## PE 42:9;O

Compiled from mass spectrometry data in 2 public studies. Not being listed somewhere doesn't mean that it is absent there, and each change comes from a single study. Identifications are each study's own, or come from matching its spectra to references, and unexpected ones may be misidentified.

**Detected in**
BT-549 cells (Homo sapiens)  1 study
ileum (Mus musculus)  1 study

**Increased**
eleostearic acid (25 µM, 8 h) vs vehicle, both with non-targeting siRNA — human BT-549 breast cancer cells — 1.8× (n=3)